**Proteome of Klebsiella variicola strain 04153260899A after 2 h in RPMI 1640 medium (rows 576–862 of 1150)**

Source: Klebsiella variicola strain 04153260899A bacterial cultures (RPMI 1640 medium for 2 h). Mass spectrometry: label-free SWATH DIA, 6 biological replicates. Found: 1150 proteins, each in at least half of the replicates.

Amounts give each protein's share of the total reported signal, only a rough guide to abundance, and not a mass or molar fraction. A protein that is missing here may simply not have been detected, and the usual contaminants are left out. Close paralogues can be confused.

576. tmaR (Pole-localizer protein TmaR); 0.021%
577. glnB (nitrogen regulatory protein P-II); 0.021%
578. KPK_2509 (stationary-phase-induced ribosome-associated protein); 0.02%
579. eda (bifunctional 4-hydroxy-2-oxoglutarate aldolase/2-dehydro-3-deoxy-phosphogluconate aldolase); 0.02%
580. KPK_3235 (NAD(P)H-quinone oxidoreductase); 0.02%
581. KPK_1277 (tetratricopeptide repeat protein); 0.02%
582. mtlD (Mannitol-1-phosphate 5-dehydrogenase); 0.02%
583. KPK_0872 (YgdI/YgdR family lipoprotein); 0.02%
584. ddlA (D-alanine--D-alanine ligase); 0.02%
585. KPK_0596 (Gfo/Idh/MocA family oxidoreductase); 0.02%
586. KPK_3775 (kinase inhibitor); 0.02%
587. KPK_4058 (aldo/keto reductase); 0.02%
588. KPK_0555 (LLM class flavin-dependent oxidoreductase); 0.019%
589. KPK_1414 (DUF406 family protein); 0.019%
590. KPK_5064 (SDR family oxidoreductase); 0.019%
591. fmt (Methionyl-tRNA formyltransferase); 0.019%
592. dmsA (dimethylsulfoxide reductase subunit A); 0.019%
593. ycfR (peroxide/acid stress response protein YhcN); 0.019%
594. KPK_0309 (oxidoreductase); 0.019%
595. KPK_2903 (N-acetylmuramic acid 6-phosphate etherase); 0.019%
596. bamD (outer membrane protein assembly factor BamD); 0.019%
597. cyoB (cytochrome o ubiquinol oxidase subunit I); 0.019%
598. sbmC (DNA gyrase inhibitor); 0.019%
599. nirB (nitrite reductase large subunit); 0.019%
600. KPK_3593 (MOSC domain-containing protein); 0.018%
601. modA (molybdate ABC transporter substrate-binding protein); 0.018%
602. KPK_2150 (MetQ/NlpA family lipoprotein); 0.018%
603. folD (Bifunctional protein FolD); 0.018%
604. sufB (Fe-S cluster assembly protein SufB); 0.018%
605. purU (formyltetrahydrofolate deformylase); 0.018%
606. lysS (lysine--tRNA ligase); 0.018%
607. topA (type I DNA topoisomerase); 0.018%
608. cpxR (envelope stress response regulator transcription factor CpxR); 0.018%
609. KPK_3470 (23S rRNA accumulation protein YceD); 0.018%
610. araF (arabinose ABC transporter substrate-binding protein); 0.018%
611. KPK_4892 (HlyD family efflux transporter periplasmic adaptor subunit); 0.018%
612. KPK_1672 (NAD-dependent epimerase); 0.018%
613. fklB (peptidylprolyl isomerase); 0.018%
614. engA (ribosome biogenesis GTPase Der); 0.017%
615. yidC (Membrane protein insertase YidC); 0.017%
616. pntA (Re/Si-specific NAD(P)(+) transhydrogenase subunit alpha); 0.017%
617. KPK_1863 (cystine ABC transporter substrate-binding protein); 0.017%
618. ghrA (Glyoxylate/hydroxypyruvate reductase A); 0.017%
619. iolE (Inosose dehydratase); 0.017%
620. feoB (Fe(2+) transporter permease subunit FeoB); 0.017%
621. fruR (catabolite repressor/activator); 0.017%
622. lepA (Elongation factor 4); 0.017%
623. nuoA (NADH-quinone oxidoreductase subunit NuoA); 0.017%
624. blc_1 (outer membrane lipoprotein Blc); 0.017%
625. bioD (ATP-dependent dethiobiotin synthetase BioD); 0.017%
626. nfnB (oxygen-insensitive NAD(P)H nitroreductase); 0.017%
627. engB (Probable GTP-binding protein EngB); 0.017%
628. polA (DNA polymerase I); 0.017%
629. suhB (inositol-1-monophosphatase); 0.017%
630. KPK_0661 (SH3 domain-containing protein); 0.017%
631. ushA (bifunctional UDP-sugar hydrolase/5'-nucleotidase); 0.017%
632. KPK_1906 (Probable transcriptional regulatory protein KPK_1906); 0.017%
633. ftsA (cell division protein FtsA); 0.017%
634. dacA (serine-type D-Ala-D-Ala carboxypeptidase); 0.016%
635. KPK_4320 (DUF3251 domain-containing protein); 0.016%
636. cbpA (curved DNA-binding protein); 0.016%
637. fre (NAD(P)H-flavin reductase); 0.016%
638. rph (Ribonuclease PH); 0.016%
639. KPK_1632 (Probable lipid kinase YegS-like); 0.016%
640. lhgD (L-2-hydroxyglutarate oxidase); 0.016%
641. moeA (molybdopterin molybdotransferase MoeA); 0.016%
642. KPK_2168 (methionine synthase); 0.016%
643. ppx (exopolyphosphatase); 0.016%
644. ubiK (accessory factor UbiK family protein); 0.016%
645. rpmA (Large ribosomal subunit protein bL27); 0.016%
646. dat (diaminobutyrate--2-oxoglutarate transaminase); 0.016%
647. rsd (Rsd/AlgQ family anti-sigma factor); 0.016%
648. fadJ (Fatty acid oxidation complex subunit alpha); 0.016%
649. metB (cystathionine gamma-synthase); 0.015%
650. KPK_4991 (3D-(3,5/4)-trihydroxycyclohexane-1,2-dione acylhydrolase (decyclizing)); 0.015%
651. nrdR (Transcriptional repressor NrdR); 0.015%
652. phoU (phosphate signaling complex protein PhoU); 0.015%
653. fadE (acyl-CoA dehydrogenase); 0.015%
654. KPK_0070 (NAD(P)-dependent alcohol dehydrogenase); 0.015%
655. phoP (two-component system response regulator PhoP); 0.015%
656. cysS (Cysteine--tRNA ligase); 0.015%
657. iscS (Cysteine desulfurase IscS); 0.015%
658. frdB (succinate dehydrogenase/fumarate reductase iron-sulfur subunit); 0.015%
659. KPK_3888 (PhoH family protein); 0.015%
660. add (Adenosine deaminase); 0.015%
661. amn (AMP nucleosidase); 0.015%
662. cpsG_2 (phosphomannomutase); 0.015%
663. purT (Formate-dependent phosphoribosylglycinamide formyltransferase); 0.015%
664. hpt (hypoxanthine phosphoribosyltransferase); 0.015%
665. oxyR (DNA-binding transcriptional regulator OxyR); 0.015%
666. pptA (Tautomerase PptA); 0.015%
667. thiL (thiamine-phosphate kinase); 0.015%
668. KPK_2402 (VOC family protein); 0.014%
669. gltL (amino acid ABC transporter ATP-binding protein); 0.014%
670. zapA (Cell division protein ZapA); 0.014%
671. mdoH (Glucans biosynthesis glucosyltransferase H); 0.014%
672. maeA (NAD-dependent malic enzyme); 0.014%
673. dnaJ (Chaperone protein DnaJ); 0.014%
674. coaBC (bifunctional phosphopantothenoylcysteine decarboxylase/phosphopantothenate--cysteine ligase CoaBC); 0.014%
675. gltD (glutamate synthase subunit beta); 0.014%
676. fabA (3-hydroxydecanoyl-[acyl-carrier-protein] dehydratase); 0.014%
677. serA (phosphoglycerate dehydrogenase); 0.014%
678. KPK_5306 (PTS lactose/cellobiose transporter subunit IIA); 0.014%
679. KPK_2123 (YciI family protein); 0.014%
680. KPK_1731 (oxidoreductase); 0.014%
681. nfuA (Fe/S biogenesis protein NfuA); 0.014%
682. ribB (3,4-dihydroxy-2-butanone 4-phosphate synthase); 0.014%
683. dld (D-lactate dehydrogenase); 0.014%
684. KPK_3709 (formate C-acetyltransferase/glycerol dehydratase family glycyl radical enzyme); 0.014%
685. lptE (LPS assembly lipoprotein LptE); 0.013%
686. KPK_2444 (YncE family protein); 0.013%
687. KPK_1748 (oxidoreductase); 0.013%
688. baeR (two-component system response regulator BaeR); 0.013%
689. nusB (Transcription antitermination protein NusB); 0.013%
690. KPK_3451 (UPF0227 protein KPK_3451); 0.013%
691. pmbA (metalloprotease PmbA); 0.013%
692. KPK_1456 (glutathione transferase); 0.013%
693. fadA (acetyl-CoA C-acyltransferase FadA); 0.013%
694. rcsB (transcriptional regulator RcsB); 0.013%
695. damX (cell division protein DamX); 0.012%
696. lipA (Lipoyl synthase); 0.012%
697. pduC (propanediol dehydratase large subunit PduC); 0.012%
698. aceB (malate synthase A); 0.012%
699. dapB (4-hydroxy-tetrahydrodipicolinate reductase); 0.012%
700. KPK_0663 (inorganic triphosphatase); 0.012%
701. lpoA (penicillin-binding protein activator); 0.012%
702. ptsN (PTS IIA-like nitrogen regulatory protein PtsN); 0.012%
703. rsmC (Ribosomal RNA small subunit methyltransferase C); 0.012%
704. KPK_4227 (Nucleoid-associated protein KPK_4227); 0.012%
705. paaF (2,3-dehydroadipyl-CoA hydratase); 0.012%
706. KPK_2327 (carbonic anhydrase); 0.012%
707. rbfA (Ribosome-binding factor A); 0.012%
708. KPK_0064 (alkylhydroperoxidase); 0.012%
709. KPK_1739 (sensor domain-containing diguanylate cyclase); 0.012%
710. aroB (3-dehydroquinate synthase); 0.012%
711. miaB (tRNA-2-methylthio-N(6)-dimethylallyladenosine synthase); 0.012%
712. KPK_3587 (membrane integrity-associated transporter subunit PqiC); 0.012%
713. hutI (Imidazolonepropionase); 0.012%
714. tldD (metalloprotease TldD); 0.012%
715. rnb (Exoribonuclease 2); 0.012%
716. KPK_3200 (hexitol phosphatase HxpB); 0.012%
717. dcd (dCTP deaminase); 0.012%
718. alr_1 (alanine racemase); 0.011%
719. ydhF (aldo/keto reductase family oxidoreductase); 0.011%
720. rcsF (Rcs stress response system protein RcsF); 0.011%
721. KPK_0809 (N-acetyltransferase); 0.011%
722. KPK_0239 (iron-containing alcohol dehydrogenase); 0.011%
723. proQ (RNA chaperone ProQ); 0.011%
724. mrcB (bifunctional glycosyl transferase/transpeptidase); 0.011%
725. mscS (small-conductance mechanosensitive channel MscS); 0.011%
726. KPK_0376 (phosphoribulokinase); 0.011%
727. ftsY (signal recognition particle-docking protein FtsY); 0.011%
728. deaD (DEAD/DEAH family ATP-dependent RNA helicase); 0.011%
729. KPK_1650 (TerC family protein); 0.011%
730. fsa (Fructose-6-phosphate aldolase); 0.011%
731. prc (carboxy terminal-processing peptidase); 0.011%
732. nlpD (murein hydrolase activator NlpD); 0.011%
733. KPK_3785 (efflux RND transporter periplasmic adaptor subunit); 0.011%
734. KPK_0671 (glutathionylspermidine synthase family protein); 0.011%
735. KPK_3898 (zinc ribbon-containing protein); 0.011%
736. artP (arginine ABC transporter ATP-binding protein ArtP); 0.011%
737. KPK_3015 (oxidoreductase); 0.011%
738. KPK_0220 (Cellulose biosynthesis protein BcsR); 0.011%
739. argS (Arginine--tRNA ligase); 0.011%
740. nnrE (bifunctional ADP-dependent NAD(P)H-hydrate dehydratase/NAD(P)H-hydrate epimerase); 0.011%
741. glyQ (Glycine--tRNA ligase alpha subunit); 0.011%
742. mnmA (tRNA-specific 2-thiouridylase MnmA); 0.01%
743. gudX (glucarate dehydratase); 0.01%
744. def (Peptide deformylase); 0.01%
745. nrdA (ribonucleoside-diphosphate reductase subunit alpha); 0.01%
746. metJ (Met repressor); 0.01%
747. yihX (glucose-1-phosphatase); 0.01%
748. cutF (envelope stress response activation lipoprotein NlpE); 0.01%
749. KPK_1942 (GAF domain-containing protein); 0.01%
750. arcB (aerobic respiration two-component sensor histidine kinase ArcB); 0.01%
751. zipA (Cell division protein ZipA); 0.01%
752. feoA (ferrous iron transporter A); 0.01%
753. KPK_3026 (pyruvate:ferredoxin (flavodoxin) oxidoreductase); 0.01%
754. mukB (Chromosome partition protein MukB); 0.01%
755. yfiA (ribosome hibernation promoting factor); 0.01%
756. KPK_0339 (RNA-binding transcriptional accessory protein); 0.01%
757. KPK_4832 (2-hydroxyhepta-2,4-diene-1,7-dioate isomerase); 0.01%
758. cfa (cyclopropane fatty acyl phospholipid synthase); 0.01%
759. KPK_1559 (Elongation factor P-like protein); 0.0099%
760. lexA (LexA repressor); 0.0099%
761. KPK_3154 (DeoR/GlpR transcriptional regulator); 0.0098%
762. murA (UDP-N-acetylglucosamine 1-carboxyvinyltransferase); 0.0098%
763. pduB (propanediol utilization microcompartment protein PduB); 0.0097%
764. hpaD (3,4-dihydroxyphenylacetate 2,3-dioxygenase); 0.0096%
765. KPK_4261 (Arc family DNA-binding protein); 0.0096%
766. KPK_0189 (DUF3053 domain-containing protein); 0.0096%
767. ppiA (peptidylprolyl isomerase A); 0.0095%
768. uxuA (mannonate dehydratase); 0.0095%
769. iolH (sugar phosphate isomerase/epimerase); 0.0094%
770. uvrA (excinuclease ABC subunit UvrA); 0.0094%
771. KPK_3847 (biotin-dependent carboxyltransferase family protein); 0.0094%
772. KPK_1217 (tRNA/rRNA methyltransferase); 0.0094%
773. sdaA (L-serine ammonia-lyase); 0.0093%
774. kdsB (3-deoxy-manno-octulosonate cytidylyltransferase); 0.0093%
775. pyrE (Orotate phosphoribosyltransferase); 0.0093%
776. KPK_2313 (membrane protein); 0.0092%
777. paaC (phenylacetate-CoA oxygenase subunit PaaI); 0.0092%
778. gor (glutathione-disulfide reductase); 0.0092%
779. KPK_3252 (UPF0229 protein KPK_3252); 0.0092%
780. KPK_3627 (formate transporter FocA); 0.0091%
781. KPK_5181 (ribose transport system substrate-binding protein); 0.0091%
782. KPK_3478 (UPF0502 protein KPK_3478); 0.0091%
783. lpxA (Acyl-[acyl-carrier-protein]--UDP-N-acetylglucosamine O-acyltransferase); 0.0089%
784. KPK_3071 (DJ-1/PfpI family protein); 0.0088%
785. KPK_1435 (aspartate-semialdehyde dehydrogenase); 0.0088%
786. KPK_1927 (tellurite resistance TerB family protein); 0.0088%
787. ftsE (cell division ATP-binding protein FtsE); 0.0088%
788. nrdB (ribonucleotide-diphosphate reductase subunit beta); 0.0087%
789. ansA (L-asparaginase 1); 0.0087%
790. hslO (Hsp33 family molecular chaperone HslO); 0.0086%
791. KPK_3738 (DNA-binding protein YbiB); 0.0086%
792. KPK_3146 (transporter substrate-binding domain-containing protein); 0.0086%
793. betB (Betaine aldehyde dehydrogenase); 0.0086%
794. KPK_0229 (insulinase family protein); 0.0086%
795. fadI (3-ketoacyl-CoA thiolase); 0.0086%
796. KPK_4287 (Putative lipoprotein); 0.0085%
797. KPK_1404 (alanine transaminase); 0.0085%
798. galK (galactokinase); 0.0085%
799. livJ (branched-chain amino acid ABC transporter substrate-binding protein); 0.0084%
800. iclR (glyoxylate bypass operon transcriptional repressor IclR); 0.0084%
801. oppD (ABC transporter ATP-binding protein); 0.0083%
802. gloB (Hydroxyacylglutathione hydrolase); 0.0083%
803. KPK_5514 (DUF1040 family protein); 0.0083%
804. kdgR (DNA-binding transcriptional regulator KdgR); 0.0083%
805. oppF (ABC transporter ATP-binding protein); 0.0082%
806. hcp (Hydroxylamine reductase); 0.0082%
807. yfcD (NUDIX hydrolase YfcD); 0.0082%
808. ilvI (acetolactate synthase 3 large subunit); 0.0081%
809. mfd (transcription-repair coupling factor); 0.0081%
810. rpmE (Large ribosomal subunit protein bL31); 0.0081%
811. glpX (class II fructose-bisphosphatase); 0.008%
812. pflA (pyruvate formate lyase 1-activating protein); 0.008%
813. KPK_5166 (VOC family metalloprotein YjdN); 0.0079%
814. KPK_0151 (Cytoplasmic protein); 0.0079%
815. KPK_0791 (4-carboxymuconolactone decarboxylase); 0.0079%
816. KPK_1732 (EAL domain-containing protein); 0.0079%
817. hypE (hydrogenase expression/formation protein HypE); 0.0078%
818. KPK_0156 (glutathione S-transferase); 0.0078%
819. argB (Acetylglutamate kinase); 0.0078%
820. KPK_0803 (DUF1889 family protein); 0.0078%
821. mug (G/U mismatch-specific DNA glycosylase); 0.0078%
822. KPK_4097 (GNAT family N-acetyltransferase); 0.0078%
823. codA (cytosine deaminase); 0.0077%
824. purK (5-(carboxyamino)imidazole ribonucleotide synthase); 0.0077%
825. KPK_3507 (isochorismatase family protein); 0.0077%
826. KPK_1452 (TIGR01777 family protein); 0.0076%
827. fadD (long-chain-fatty-acid--CoA ligase FadD); 0.0076%
828. rpsN (Small ribosomal subunit protein uS14); 0.0076%
829. pdxJ (pyridoxine 5'-phosphate synthase); 0.0075%
830. ndh (NAD(P)/FAD-dependent oxidoreductase); 0.0075%
831. KPK_2679 (NAD(P)-dependent oxidoreductase); 0.0075%
832. KPK_0521 (BolA family iron metabolism protein IbaG); 0.0075%
833. apt (Adenine phosphoribosyltransferase); 0.0074%
834. trmJ (tRNA (cytosine(32)/uridine(32)-2'-O)-methyltransferase TrmJ); 0.0074%
835. KPK_1680 (glycosyltransferase); 0.0073%
836. moaB (molybdenum cofactor biosynthesis protein B); 0.0073%
837. KPK_2982 (O-methyltransferase); 0.0073%
838. KPK_0728 (UPF0301 protein KPK_0728); 0.0072%
839. livK (high-affinity branched-chain amino acid ABC transporter substrate-binding protein LivK); 0.0072%
840. dxs (1-deoxy-D-xylulose-5-phosphate synthase); 0.0072%
841. rlmB (23S rRNA (guanosine(2251)-2'-O)-methyltransferase RlmB); 0.0072%
842. ppk (polyphosphate kinase 1); 0.0072%
843. KPK_3417 (cupin domain-containing protein); 0.0071%
844. KPK_1133 (lipid A hydroxylase LpxO); 0.0071%
845. KPK_2647 (phosphotriesterase-related protein); 0.0071%
846. leuD (3-isopropylmalate dehydratase small subunit); 0.0071%
847. erpA (Iron-sulfur cluster insertion protein ErpA); 0.0071%
848. aglB_1 (6-phospho-alpha-glucosidase); 0.007%
849. KPK_5231 (MmcQ/YjbR family DNA-binding protein); 0.007%
850. yhiR (23S rRNA (adenine(2030)-N(6))-methyltransferase RlmJ); 0.007%
851. pduE (propanediol dehydratase small subunit PduE); 0.007%
852. rimM (Ribosome maturation factor RimM); 0.007%
853. sdaB (L-serine ammonia-lyase); 0.0069%
854. glnQ (glutamine ABC transporter ATP-binding protein GlnQ); 0.0069%
855. slp (Slp family lipoprotein); 0.0069%
856. cpxP (cell-envelope stress modulator CpxP); 0.0069%
857. KPK_0136 (glycosyltransferase family 2 protein); 0.0069%
858. kdsD (arabinose-5-phosphate isomerase KdsD); 0.0069%
859. rlpA (endolytic peptidoglycan transglycosylase RlpA); 0.0069%
860. KPK_2618 (iron-containing redox enzyme family protein); 0.0068%
861. malP (maltodextrin phosphorylase); 0.0068%
862. cbiK (sirohydrochlorin cobaltochelatase); 0.0068%